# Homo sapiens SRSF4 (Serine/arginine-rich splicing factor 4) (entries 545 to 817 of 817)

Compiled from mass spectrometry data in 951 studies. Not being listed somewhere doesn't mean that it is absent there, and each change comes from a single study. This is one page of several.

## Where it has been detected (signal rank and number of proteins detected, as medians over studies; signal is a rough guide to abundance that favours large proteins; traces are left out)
Ewing sarcoma xenograft tumors (Homo sapiens with Mus musculus) [rank 2900 of 5600 (1 study)]
Calu-3 cells (Homo sapiens with Severe acute respiratory syndrome coronavirus 2) [rank 3400 of 7400 (3 studies, 1700 to 4300)]
Huh1 cells [rank 3000 of 5900 (2 studies, 1700 to 4300)]
OCI-AML3 cells [rank 2600 of 4300 (3 studies, 1100 to 3000)]
dentate gyrus [rank 2800 of 4900 (1 study)]
liver metastasis [rank 3300 of 7000 (1 study)]
NCI-H1568 cells [rank 3300 of 7200 (1 study)]
OCI-AML5 cells [rank 3100 of 5900 (1 study)]
N/TERT keratinocytes [rank 2700 of 4700 (1 study)]
IMR-90 cells [rank 3500 of 7500 (1 study)]
NCI-H1650 cells [rank 2300 of 3300 (1 study)]
SIG-M5 cells [rank 3100 of 5800 (1 study)]
liver spheroids [rank 3100 of 5900 (1 study)]
entorhinal cortex [rank 2800 of 4800 (1 study)]
LNCaP cells [rank 3300 of 6400 (4 studies, 1400 to 4500)]
Caco-2 cells [rank 3400 of 7100 (2 studies, 2400 to 4400)]
MFM223 and MDA-MB-231 cells [rank 3400 of 6900 (1 study)]
TEX cells [rank 3400 of 6800 (1 study)]
perirhinal cortex [rank 2900 of 4900 (1 study)]
2-cell embryo [rank 3200 of 6100 (1 study)]
QH cells [rank 2500 of 3500 (1 study)]
lung microvascular endothelial cells [rank 2800 of 4600 (1 study)]
iPSC-derived myoblasts [rank 3200 of 5700 (1 study)]
jejunal enteroids [rank 3500 of 6700 (1 study)]
NCI-H2030 cells [rank 3200 of 5600 (2 studies, 3000 to 3300)]
C-28/I2 cells [rank 2600 of 3800 (1 study)]
parietal cortex [rank 2600 of 3700 (1 study)]
SW1463 cells [rank 4000 of 8600 (1 study)]
BJ-5ta cells [rank 3400 of 6400 (1 study)]
pancreatic stellate cells [rank 2800 of 4200 (1 study)]
skin organoid epidermis [rank 3700 of 7100 (1 study)]
cervical squamous cell carcinoma cells [rank 3500 of 6300 (1 study)]
HUVEC-CS cells [rank 3400 of 5900 (1 study)]
hepatic stellate cells [rank 3500 of 6400 (1 study)]
CD34+ bone marrow cells [rank 2800 of 4100 (1 study)]
HPAF-II cells [rank 3100 of 4900 (1 study)]
HK-2 cells (Homo sapiens with Severe acute respiratory syndrome coronavirus 2) [rank 3000 of 4300 (1 study)]
germinal vesicle oocytes [rank 3600 of 6000 (1 study)]
tumor pericytes [rank 3400 of 5600 (1 study)]
soleus muscle [rank 3100 of 4700 (2 studies, 2300 to 3900)]
cholangiocytes [rank 4000 of 7500 (1 study)]
A549-hACE2 cells [rank 3800 of 6700 (1 study)]
proximal tubular epithelial cells [rank 3700 of 6400 (1 study)]
A549-hACE2 cells (Homo sapiens with Severe acute respiratory syndrome coronavirus 2) [rank 3800 of 6700 (1 study)]
ML-2 cells [rank 3600 of 5800 (1 study)]
A549 cells (Homo sapiens with Simian adenovirus Y25 with Severe acute respiratory syndrome coronavirus 2) [rank 3800 of 6400 (1 study)]
SaOS-2 cells [rank 4000 of 7000 (1 study)]
exocrine pancreas [rank 3700 of 5800 (2 studies, 2800 to 4500)]
VCaP cells [rank 4100 of 7100 (1 study)]
SK-N-BE(2) cells (Homo sapiens with Human alphaherpesvirus 3) [rank 3700 of 5600 (1 study)]
jejunal mucosa [rank 4000 of 6400 (1 study)]
synovial membrane [rank 4100 of 7000 (1 study)]
LM3 cells [rank 3700 of 5300 (1 study)]
mesangial cells [rank 4200 of 6800 (1 study)]
RCC4 cells [rank 4100 of 6300 (1 study)]
iPSC-derived midbrain dopaminergic neurons [rank 4300 of 6800 (2 studies, 3700 to 5000)]
U251 cells [rank 4300 of 6600 (2 studies, 3500 to 5100)]
cultured breast cell line [rank 4400 of 6900 (1 study)]
KYSE-270 cells [rank 5200 of 8300 (1 study)]
SU.86.86 cells [rank 5100 of 7900 (1 study)]

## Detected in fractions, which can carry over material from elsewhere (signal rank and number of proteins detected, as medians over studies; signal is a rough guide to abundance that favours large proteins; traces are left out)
HEK293F cells, nucleus [rank 19 of 5100 (1 study)]
SU-DHL-5 cells, chromatin [rank 92 of 3400 (1 study)]
HEK293 cells, nucleoplasm [rank 100 of 3400 (1 study)]
HEK293 cells, polysome fractions 9-10 [rank 94 of 2900 (1 study)]
T128 cells, cell surface [rank 100 of 2800 (1 study)]
HEK293T cells, microsomes [rank 210 of 6400 (1 study)]
HEK293T cells, gel filtration complex fractions [rank 140 of 1500 (1 study)]
HEK293 cells, Sarkosyl-soluble fraction [rank 230 of 3300 (1 study)]
HEK293 cells, polysome fractions 11-20 [rank 200 of 2300 (1 study)]
fetal cortex cerebroids, cellular CHAPS-soluble fraction [rank 250 of 2700 (1 study)]
HEK293F cells, cytoplasm [rank 580 of 5700 (1 study)]
liver, RIPA-insoluble fraction [rank 320 of 1600 (1 study)]
HEK293 cells, extracellular vesicles [rank 230 of 770 (1 study)]
fetal cortex cerebroids, soluble ECM fraction [rank 440 of 2800 (1 study)]
fibroblasts, nucleus [rank 710 of 6600 (1 study)]
MEG-01 cells, secretome [rank 430 of 2300 (1 study)]
NGP cells, plasma membrane [rank 710 of 5500 (1 study)]
fibroblasts, nucleus (Homo sapiens with Murine respirovirus) [rank 790 of 6600 (1 study)]
U2OS cells, nucleus [rank 480 of 2300 (2 studies, 420 to 540)]
retina, extracellular vesicles [rank 360 of 1300 (1 study)]
REH cells, nucleus [rank 380 of 1400 (1 study)]
U2OS cells, chromatin [rank 560 of 3100 (1 study)]
A549 cells, nucleus [rank 410 of 1500 (1 study)]
HEK293 cells, nucleus [rank 360 of 1200 (1 study)]
HF-TERT fibroblasts, cell surface (Homo sapiens with human cytomegalovirus) [rank 450 of 1700 (1 study)]
K562 cells, NP-40-soluble fraction [rank 810 of 5400 (1 study)]
Huh7 cells, nucleus [rank 770 of 4200 (1 study)]
K562 cells, lysosomes [rank 730 of 3700 (1 study)]
Jurkat cells, nucleus [rank 530 of 1900 (1 study)]
MDA-MB-231 cells, nucleus [rank 840 of 4600 (1 study)]
BLaER1 cells, chromatin [rank 870 of 4800 (1 study)]
K562 cells, lysosomal insoluble fraction [rank 800 of 3600 (1 study)]
vascular smooth muscle cells, extracellular vesicles [rank 850 of 3900 (1 study)]
fetal cortex cerebroids, insoluble extracellular matrix fraction [rank 700 of 2500 (1 study)]
IMR-5 cells, plasma membrane [rank 950 of 4500 (1 study)]
plasma cells, cell surface [rank 870 of 3500 (1 study)]
Huh7 cells, cytoplasm [rank 1100 of 5700 (1 study)]
engineered vascular tissue, ECM-enriched extract (guanidine) [rank 1300 of 7800 (1 study)]
HEK293 cells, chromatin [rank 1000 of 4500 (1 study)]
pancreatic cancer cell lines, nucleus [rank 830 of 2800 (1 study)]
cerebral cortex, microvessels [rank 1200 of 6100 (1 study)]
HBEC34-KT cells, culture medium [rank 1200 of 5000 (1 study)]
foreskin fibroblasts, nucleus [rank 1200 of 4500 (1 study)]
NLF cells, plasma membrane [rank 1200 of 4300 (1 study)]
bronchial epithelial cells, mucus [rank 1200 of 4000 (1 study)]
IMR-90 cells, insoluble fraction [rank 1600 of 7300 (1 study)]
MDA-MB-231 cells, membranes [rank 1300 of 4300 (1 study)]
SH-SY5Y cells, plasma membrane [rank 1400 of 4600 (1 study)]

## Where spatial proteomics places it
nucleus [U2OS cells, NCI-H1568 cells, NCI-H1975 cells, NCI-H2009 cells, HEK293 cells, SGBS adipocytes, SGBS preadipocytes, HCT116 cells, CFBE41o- cells]
high-density nucleosol, including ribosome [HCC827 cells, MCF7 cells, NCI-H322 cells, U251 cells]

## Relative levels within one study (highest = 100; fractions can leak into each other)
HCC1569 cells 100, HCC70 cells 90, BT-549 cells 81, HCC1187 cells 78, down to LCC2 cells 50
MDA-MB-157 cells 100, SUM149PT cells 93, CAL-51 cells 80, HCC1419 cells 66, down to HCC38 cells 49
HEL92.1.7 cells 100, UT-7 cells 96, PL-21 cells 67, U-937 cells 67, down to ML-2 cells 23
RPMI-7951 cells 100, A375 cells 82, SK-MEL-1 cells 72, G-361 cells 60, down to SK-MEL-3 cells 32
HepG2 cells 100, HuH-6 cells 98, SNU-182 cells 92, SNU-387 cells 78, down to HLE cells 48
LPS141 cells 100, K562 cells 89, A431 cells 66, BLM cells 64, down to SK-MEL-2 cells 39
SW1990 cells 100, MIA PaCa-2 cells 94, AsPC-1 cells 65, PANC-1 cells 58, down to HPAC cells 52
HepG2 cells 100, Huh-6 cells 98, SNU-182 cells 92, HuH-1 cells 77, down to PH5CH-LTm cells 40
GIN8 cells 100, GIN28 cells 75, GIN31 cells 50, astrocytes 35
fractions of neural stem cells: nucleus 100, cytosol 45, whole 41
fractions of HEK293T cells: microsomes 100, whole 26, REEP5-positive ER membrane vesicles 22
fractions of HEK293T cells: microsomes 100, SEC61b-positive ER membrane vesicles 29, whole 25

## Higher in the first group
human A375 melanoma cells | CR-1-31-B (10 nM, 36 h) vs DMSO | 1.5x (n=4)
primary human brain astrocytes cultured from healthy cortical tissue | HIV-1 and SARS-CoV-2 co-infection vs mock | 1.5x (n=3)
surgically resected breast tissue from patients with triple-negative breast cancer | triple-negative breast tumor vs matched adjacent non-tumor tissue | 1.6x (n=9)
human cerebral organoids derived from stem cells | day 25 vs day 0 of differentiation | 1.4x (n=4)
human cerebral organoids derived from stem cells | day 43 vs day 0 of differentiation | 1.3x (n=4)
human cerebral organoids derived from stem cells | day 70 vs day 0 of differentiation | 1.3x (n=4)
colon tissue from colorectal cancer patients | colorectal cancer tumor vs adjacent normal tissue | 1.5x (n=45)
cultured human cells | FBL knockdown vs scrambled control, 96 h | 1.3x (n=3)
human neocortex-derived neuroepithelial stem cell cultures | 60 days of differentiation vs undifferentiated stem cells | 1.9x (n=3)
embryoid bodies differentiated from human H9 embryonic stem cells vs human H9 embryonic stem cells | embryoid body differentiation vs undifferentiated stem cells | 1.4x (n=3)
human HEK293T cells | POMGNT1 knockout vs wild type | 1.7x (n=5)
human HT-29 colorectal adenocarcinoma cells | 50 µM mitragynine (24 h) vs DMSO vehicle | 2x (n=5)
human imBMEP-A immortalized bone marrow erythroid progenitor cells | day 7 vs day 0 of differentiation | 2.6x (n=8)
induced hepatocytes differentiated from human iPSCs in culture vs human induced pluripotent stem cells | induced hepatocytes vs iPSCs, both control | 2x (n=5)
human iPSC-derived cells carrying doxycycline-inducible NGN2, cultured feeder-free | day 7 of neuronal induction vs undifferentiated iPSCs | 1.6x (n=3)
human iPSC-derived cells carrying doxycycline-inducible NGN2, cultured feeder-free | day 14 of neuronal induction vs undifferentiated iPSCs | 1.5x (n=3)
small extracellular vesicles from the supernatant of human iPSC-derived astrocytes | JC polyomavirus infection (day 28) vs mock infection | 5.6x (n=4)
human KOLF2.1J iPSCs differentiated into neurons in culture | day 7 of neuronal differentiation vs undifferentiated iPSCs | 1.6x (n=5)
human KOLF2.1J iPSCs differentiated into neurons in culture | day 10 of neuronal differentiation vs undifferentiated iPSCs | 2x (n=5)
human KOLF2.1J iPSCs differentiated into neurons in culture | day 14 of neuronal differentiation vs undifferentiated iPSCs | 1.8x (n=5)
human KOLF2.1J iPSCs differentiated into neurons in culture | day 21 of neuronal differentiation vs undifferentiated iPSCs | 1.6x (n=5)
human KOLF2.1J iPSCs differentiated into neurons in culture | day 28 of neuronal differentiation vs undifferentiated iPSCs | 2x (n=5)
human Ff-I01 iPSCs differentiated into hepatocyte-like cells in 2D culture | day 7 of differentiation vs day 0 iPSCs | 1.9x (n=3)
human Ff-I01 iPSCs differentiated into hepatocyte-like cells in 2D culture | day 9 of differentiation vs day 0 iPSCs | 1.7x (n=3)
human Ff-I01 iPSCs differentiated into hepatocyte-like cells in 2D culture | day 11 of differentiation vs day 0 iPSCs | 1.5x (n=3)
human K562 cells with SNORD91A gene inactivated | PMA vs untreated, in SNORD91A-inactivated cells | 1.6x (n=4)
human LNCaP cells | compound T (48 h) vs DMSO | 1.6x (n=3)
early-stage non-small cell lung cancer tumours | large cell neuroendocrine carcinoma vs adenocarcinoma | 1.5x (n=10)
human MCF-7 breast cancer cells FACS-sorted from 3D spheroids | co-culture with neural progenitor cells vs spheroids alone | 1.5x (n=4)
human MCF7 breast cancer cells | STARD7 shRNA knockdown vs control shRNA | 1.7x (n=3)
human MOLM-14 acute myeloid leukemia cells | 100 nM crenolanib vs DMSO control | 1.4x (n=3)
human NB1 neuroblastoma cells | ALKAL2 with lorlatinib vs ALKAL2 alone, 24 h | 1.3x (n=2)
human SK-MEL-2 melanoma cells | CDS2 knockout vs control sgRNA | 1.6x (n=4)
formalin-fixed paraffin-embedded soft tissue sarcoma tumours from patients | synovial sarcoma vs undifferentiated pleomorphic sarcoma | 1.8x (n=8)
formalin-fixed paraffin-embedded testis biopsies from men with azoospermia | Sertoli cell only syndrome vs obstructive azoospermia with normal spermatogenesis | 1.9x (n=9)
human THP-1 cells | Semliki Forest virus infection vs mock | 6.8x (n=4)
PMA-differentiated human THP-1 macrophages vs human THP-1 cells | PMA-differentiated M0 macrophages vs undifferentiated THP-1 monocytes | 1.7x (n=3)

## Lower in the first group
human 22Rv1 prostate cancer cells vs human RWPE-1 benign prostate epithelial cells | 22Rv1 prostate cancer cells vs benign RWPE-1 cells, both in MEM | 2x (n=3)
human ASC/TERT1 adipose-derived mesenchymal stem cells carrying an empty vector | osteogenic induction for 14 days vs growth medium (day 0), mock control cells | 1.6x (n=3)
primary B cells isolated from human peripheral blood and cultured | EBV infection (4 days) vs uninfected | 1.3x (n=3)
primary B cells isolated from human peripheral blood and cultured | EBV infection (7 days) vs uninfected | 1.4x (n=3)
primary B cells isolated from human peripheral blood and cultured | EBV infection (14 days) vs uninfected | 1.4x (n=3)
human HCT116 colorectal cancer cells | BRG1 knockout after 8 months vs early time point | 1.3x (n=2)
urea-soluble insoluble fraction of human HEK293 cells transfected with huntingtin exon 1 constructs | Httex1 72Q vs Httex1 16Q | 1.8x (n=3)
human HEK293T cells | MG132 vs DMSO in cysteine-free medium | 1.6x (n=4)
CD34-positive hematopoietic stem cells from mobilized peripheral blood of healthy donors, expanded in vitro | 14 days on 2D polystyrene vs day 0 | 1.6x (n=4)
human induced pluripotent stem cells 201B7 vs human dermal fibroblasts HDF1388 in culture | iPSC 201B7 vs parental dermal fibroblasts | 2x (n=3)
human iPSC-derived cardiomyocytes | day 60 vs day 5 of maturation, wild type | 4.3x (n=3)
human iPSC-derived cardiomyocytes | day 60 vs day 5 of maturation, cTnC D65A mutant | 2.9x (n=3)
human Ff-I01 iPSCs differentiated into hepatocyte-like cells in 2D culture | day 21 of differentiation vs day 0 iPSCs | 1.4x (n=3)
lysosomes isolated by Lyso-IP from human K562 CRISPRi cells (total lysosomal extract) | MYLIP knockdown vs non-targeting control | 1.6x (n=3)
lysosomes isolated by Lyso-IP from human K562 CRISPRi cells (total lysosomal extract) | ATP6V1E1 knockdown vs non-targeting control | 2.3x (n=3)
human K562 chronic myeloid leukemia cells and their imatinib-resistant derivative ImR | imatinib-resistant ImR vs parental K562, both drug-free | 1.4x (n=4)
immortalized human KM155C25 skeletal muscle satellite cells | differentiation day 4 (96 h) vs proliferating myoblasts (day -1) | 1.4x (n=3)
human LNCaP prostate cancer cells vs human RWPE-1 benign prostate epithelial cells | LNCaP prostate cancer cells vs benign RWPE-1 cells, both in MEM | 1.9x (n=3)
human MDA-MB-231 breast cancer cells | palbociclib (7 days) vs DMSO, in serum-containing medium | 1.5x (n=2)
human MDA-MB-231 breast cancer cells | palbociclib (7 days) vs DMSO, serum-free medium for the last 24 h | 1.5x (n=3)
human MDA-MB-435 cells | CPYPP (10 µM, 24 h) vs untreated | 3.5x (n=2)
primary human monocyte-derived macrophages differentiated in vitro from blood CD14+ monocytes | M2c (M-CSF, then IL-10) vs M1 (GM-CSF, then LPS and IFN-γ) | 2.4x (n=4)
pancreatic cells differentiated in vitro from human embryonic stem cell line HUES8 | day 59 duct-like organoids vs day 13 pancreatic progenitors | 1.4x (n=3)
human PC3 prostate cancer cells vs human RWPE-1 benign prostate epithelial cells | PC3 prostate cancer cells vs benign RWPE-1 cells, both in MEM | 1.9x (n=3)
human ReNcell neural stem cells differentiated into neurons | day 18 vs day 0 of neuronal induction, 2D culture | 1.4x (n=2)
human RPE1 cells arrested in G1 with palbociclib | palbociclib 6 days vs 2 days | 1.4x (n=3)
human RPE1 cells arrested in G1 with palbociclib | palbociclib alone (enlarged) vs palbociclib plus Torin1 for 6 days | 1.9x (n=3)
human RPE1 cells arrested in G1 with palbociclib | enlarged cells vs contact-inhibited cells, both in palbociclib for 6 days | 2x (n=3)
human SU-DHL-6 diffuse large B cell lymphoma cells | EZH2 inhibitor vs DMSO | 11x (n=4)
human UM-Chor1 chordoma cells expressing Cas9 | TBXT-inhibiting DARPin D4 vs control DARPin E3_5, both with IGFBP3 knockout | 1.6x (n=3)
visceral abdominal adipose tissue of adults | severe obesity vs non-obese controls | 1.6x (n=16)

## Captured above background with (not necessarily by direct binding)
co-immunoprecipitations from human A549-ACE2 cells | anti-SND1 pull-down vs IgG, uninfected cells | 3.1x (n=2)
anti-FLAG pull-downs from human AC16 cardiomyocytes | FLAG-PLIN5(Δ461-463) pull-down vs FLAG-β-Gal pull-down | 2.4x (n=3)
GFP pull-downs from chromatin-enriched fractions of human cells | mutant GFP-ELOF1 pull-down vs GFP alone, untreated | 2.4x (n=4)
GFP pull-downs from chromatin-enriched fractions of human cells | mutant GFP-ELOF1 pull-down vs GFP alone, after UV | 3.3x (n=4)
anti-GFP pull-downs from human cultured cells | GFP-TAF2-IDR pull-down vs control pull-down | 7.1x (n=4)
streptavidin BioID pull-downs from human HEK293 T-REx Flp-In cells | BirA*-FTO pull-down vs NLS-BirA* | quantified only in FTO bait (n=4)
streptavidin BioID pull-downs from human HEK293 T-REx Flp-In cells | BirA*-METTL16 (N-terminal) pull-down vs NLS-BirA* | 2.3x (n=3)
anti-ubiquitin-pS65 and control IgG immunoprecipitates from frontal cortex of Alzheimer's disease patients | anti-pS65-Ub IP vs IgG isotype control IP | quantified only in pS65-Ub IP (n=5)
nuclear extracts of human FU-UR-1 renal cell carcinoma cells | anti-ASPSCR1 IP vs control IgG IP | 2.6x (n=2)
UV-crosslinked human HCT116 cells, RNA-crosslinked proteins released by targeted RNase H digestion | RNase H digestion of 28S rRNA vs no RNase H | quantified only in 28S digested (n=5)
anti-GFP pull-downs from human HEK293 cells expressing ZCCHC4-GFP vs anti-GFP pull-downs from human HEK293 cells expressing GFP | ZCCHC4-GFP pull-down vs GFP alone | 4.2x (n=6)
Strep-tag pull-downs from human HEK293 cells | One-STrEP-LGP2 pull-down vs One-STrEP-Cherry pull-down | quantified only in LGP2 bait (n=3)
StrepTactin pull-downs from human HEK293 Flp-In T-REx cells | wild-type FUBI-eS30-StHA pull-down vs HASt-GFP pull-down | quantified only in FUBI-eS30 WT (n=3)
streptavidin pull-downs of miniTurbo proximity labelling in human Flp-In T-REx 293 cells | RIPK2-miniTurbo pull-down vs GFP-miniTurbo, both DMSO | 2.7x (n=3)
pull-downs with recombinant K57A-Rlig1 from lysates of human HEK293 Rlig1-knockout cells vs pull-downs with beads alone from lysates of human HEK293 Rlig1-knockout cells | K57A-Rlig1 pull-down vs bead control, menadione-treated cells | quantified only in K57A-Rlig1 (n=3)
anti-GFP co-IPs from human HEK293T cells expressing eGFP-tagged proteins | P525L eGFP-FUS co-IP vs FLAG-eGFP control co-IP | quantified only in P525L FUS (n=3)
native mononucleosome chromatin immunoprecipitates from human HEK293T cells | VPS72 antibody IP vs GFP antibody IP | 5x (n=2)
anti-FLAG pull-downs from nuclear extract of human induced pluripotent stem cells | MBD3-3xFLAG pull-down vs untagged control pull-down | quantified only in MBD3-FLAG (n=3)
anti-GFP pull-downs from human MDA-MB-231 cells expressing SRSF7-GFP vs anti-GFP pull-downs from human MDA-MB-231 cells expressing GFP | SRSF7-GFP pull-down vs GFP alone, both with DMSO-free untreated cells | 9.2x (n=4)
anti-CHD1 RIME pull-downs of cross-linked chromatin from human prostate cancer cells vs anti-IgG RIME pull-downs of cross-linked chromatin from human prostate cancer cells | CHD1 pull-down vs IgG control | quantified only in CHD1 IP (n=2)
streptavidin pull-downs of biotinylated proteins from human RPE1 cells stably expressing mCherry-p62 | miniTurbo-mCherry-p62 proximity labelling vs mCherry-p62 without miniTurbo | 3.3x (n=4)
anti-EdU/streptavidin pull-downs of repaired chromatin from hTert-immortalised human skin fibroblasts | UVC-irradiated EdU-labelled vs UVC-irradiated unlabelled | 2.4x (n=3)

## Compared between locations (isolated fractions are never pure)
Homo sapiens | primary adipocytes vs stromal vascular fraction | 1.9x lower (n=7)
Homo sapiens CD4+ T cells | nucleus vs cytosol, resting cells | 4.3x higher (n=3)
cortical brain tissue of healthy adult humans | isolated cerebral vessels vs bulk cortical tissue | 9.4x higher (n=4)
Homo sapiens cultured cells | nucleus vs cytoplasm in mock-infected cells | 14x higher (n=4)
Homo sapiens foreskin fibroblasts | nuclear vs cytoplasmic fraction, mock-infected | 3.8x higher (n=3)
Homo sapiens HEK293F cells | nuclear fraction vs cytoplasmic fraction | 28x higher (n=4)
human HEK293T cells expressing cleavable epitope-tagged REEP5 | microsomes vs cell lysate | 3.5x higher (n=3)
human HEK293T cells expressing cleavable epitope-tagged SEC61b | microsomes vs cell lysate | 3.8x higher (n=3)
Homo sapiens | HepG2 cells vs PH5CH hepatocytes | 2.1x higher (n=3)
Homo sapiens | HUVECs vs iPSCs | 2.2x lower (n=3)
sorted cells of the IDH1-mutant astrocytoma-derived line LGG275 after growth factor withdrawal | CD44-negative GLAST-negative oligodendrocyte-like cells vs CD44-positive GLAST-positive astrocyte-like cells | 1.7x higher (n=3)
Homo sapiens | liver sinusoidal endothelial cells vs hepatocytes | 2.7x higher (n=3)
human neural stem cells | nucleus vs whole cell input | 2.1x higher (n=4)
human neural stem cells | nucleus vs cytosol | 2.2x higher (n=4)
Homo sapiens | hSYN1::dTomato+ neurons vs SOX2::EGFP+ progenitors at day 40 | 1.3x higher (n=3)

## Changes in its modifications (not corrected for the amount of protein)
K387 acetylation (Q08170): human HAP1 cells | MS-275 (3 µM, 6 h) vs untreated | 1.5x higher (n=3)
K387 acetylation (Q08170): human HAP1 cells | MS-275 (3 µM, 24 h) vs untreated | 1.4x higher (n=3)
S112 phosphorylation (Q08170): human Jurkat T cells | activation for 15 min vs unstimulated | 1.8x lower (n=3)
S112 phosphorylation (Q08170): human Jurkat T cells | activation for 6 h vs unstimulated | 3.9x lower (n=3)
S112 phosphorylation (Q08170): human Jurkat T cells | activation for 18 h vs unstimulated | 2.5x lower (n=3)
S179 phosphorylation (Q08170): human BT-474 cells | 10% serum (10 min) vs untreated | 75x lower (n=4)
S179 phosphorylation (Q08170): human cardiac myocytes (HCM) in culture | 10% serum (10 min) vs untreated | 2.5x higher (n=4)
S265 phosphorylation (Q08170): human OVCAR-8 ovarian cancer cells | brigatinib (2.5 µM, 24 h) vs untreated | 3.6x higher (n=3)
S269 phosphorylation (Q08170): human Jurkat T cells | activation for 18 h vs unstimulated | 1.9x lower (n=3)
S298 phosphorylation (Q08170): human PANC-1 pancreatic carcinoma cells | vvDD-IL2 vaccinia virus infection vs mock | 1.6x higher (n=4)
S330 and/or S332 phosphorylation (Q08170): human retinal pigment epithelial cells | okadaic acid vs untreated | 1.5x lower (n=3)
S402 and/or S404 and/or S406 phosphorylation (Q08170): human pancreatic ductal adenocarcinoma cells | copanlisib plus subasumstat (24 h) vs vehicle control (24 h) | 1.6x higher (n=3)
S404 phosphorylation (Q08170): human pluripotent stem cells differentiating into cerebral organoids | 1 day vs 0 min of differentiation | 1.4x lower (n=4)
S404 phosphorylation (Q08170): human pluripotent stem cells differentiating into cerebral organoids | 4 days vs 0 min of differentiation | 2.5x lower (n=4)
S406 phosphorylation (Q08170): human pluripotent stem cells differentiating into cerebral organoids | 1 day vs 0 min of differentiation | 1.3x lower (n=4)
S406 phosphorylation (Q08170): human pluripotent stem cells differentiating into cerebral organoids | 4 days vs 0 min of differentiation | 1.9x lower (n=4)
S420 phosphorylation (Q08170): human SW837 colorectal cancer cells | MRTX1257 (72 h) vs DMSO | 1.4x higher (n=4)
S422 phosphorylation (Q08170): human MIA PaCa-2 pancreatic cancer cells | MRTX1257 (24 h) vs DMSO | 4.7x higher (n=4)
S422 phosphorylation (Q08170): human PANC-1 pancreatic carcinoma cells | vvDD-IL2 vaccinia virus infection vs mock | 1.3x higher (n=4)
S422 phosphorylation (Q08170): human pluripotent stem cells differentiating into cerebral organoids | 4 days vs 0 min of differentiation | 1.5x higher (n=4)
S422 phosphorylation (Q08170): human pluripotent stem cells differentiating into cerebral organoids | 8 days vs 0 min of differentiation | 1.7x higher (n=4)
S423 phosphorylation (Q08170): human MIA PaCa-2 pancreatic cancer cells | MRTX1257 (24 h) vs DMSO | 2x higher (n=4)
S431 phosphorylation (Q08170): human HCT116 cells | Salmonella infection (30 min) vs uninfected | 1.6x higher (n=3)
S431 phosphorylation (Q08170): human OVCAR5 ovarian cancer cells | cisplatin for 24 h vs untreated, V5-CT45 cells | 2.7x higher (n=4)
S431 phosphorylation (Q08170): human retinal pigment epithelial cells | USP7 inhibitor (2 h) vs untreated | 1.4x lower (n=3)
S431 phosphorylation (Q08170): human retinal pigment epithelial cells | USP7 inhibitor (4 h) vs untreated | 1.7x lower (n=2)
S431 phosphorylation (Q08170): human pluripotent stem cells differentiating into cerebral organoids | 4 days vs 0 min of differentiation | 1.7x higher (n=4)
S431 phosphorylation (Q08170): human pluripotent stem cells differentiating into cerebral organoids | 8 days vs 0 min of differentiation | 1.9x higher (n=4)
S442 phosphorylation (Q08170): human RPE1 epithelial cells | DYRK1B-SFB overexpression (doxycycline, 36 h) vs DYRK1B control line | 2.3x lower (n=2)
S444 and/or S448 phosphorylation (Q08170): differentiated human SGBS adipocytes at day 12 | 2 µM rosiglitazone vs solvent control | 11x lower (n=4)
S446 and/or S450 phosphorylation (Q08170): differentiated human SGBS adipocytes at day 12 | 2 µM rosiglitazone vs solvent control | 11x lower (n=4)
S446 and/or S450 phosphorylation (Q08170): differentiated human SGBS adipocytes at day 12 vs human SGBS preadipocytes | differentiated adipocytes (solvent) vs preadipocytes | 1.9x higher (n=4)
S450 phosphorylation (Q08170): human Jurkat T cells | activation for 15 min vs unstimulated | 5.2x lower (n=3)
S456 phosphorylation (Q08170): human pluripotent stem cells differentiating into cerebral organoids | 8 days vs 0 min of differentiation | 1.4x higher (n=4)
S458 phosphorylation (Q08170): human MIA PaCa-2 cells | 10% serum (10 min) vs untreated | 2.4x lower (n=4)
S460 phosphorylation (Q08170): human HaCaT cells | 10% serum (10 min) vs untreated | 11x lower (n=4)
S462 phosphorylation (Q08170): human 5637 bladder cancer cells | hypoxia and glucose deprivation vs normoxia and glucose-replete | 1.9x higher (n=3)
S482 phosphorylation (Q08170): human pluripotent stem cells differentiating into cerebral organoids | 4 days vs 0 min of differentiation | 1.6x lower (n=4)
S78 phosphorylation (Q08170): human NCI-H358 lung cancer cells | MRTX1257 (24 h) vs DMSO | 1.4x higher (n=4)
S78 phosphorylation (Q08170): human retinal pigment epithelial cells | USP7 inhibitor (2 h) vs untreated | 2.3x higher (n=3)
S78 phosphorylation (Q08170): human retinal pigment epithelial cells | USP7 inhibitor (4 h) vs untreated | 1.8x higher (n=2)
S78 phosphorylation (Q08170): human retinal pigment epithelial cells | okadaic acid vs untreated | 3.2x higher (n=3)
S78 phosphorylation (Q08170): human pluripotent stem cells differentiating into cerebral organoids | 4 days vs 0 min of differentiation | 1.4x higher (n=4)
S78 phosphorylation (Q08170): human pluripotent stem cells differentiating into cerebral organoids | 8 days vs 0 min of differentiation | 1.4x higher (n=4)
S78 phosphorylation (Q08170): human SW837 colorectal cancer cells | MRTX1257 (72 h) vs DMSO | 1.4x lower (n=4)
S81 phosphorylation (Q08170): human PANC-1 pancreatic carcinoma cells | vvDD-IL2 vaccinia virus infection vs mock | 1.4x higher (n=4)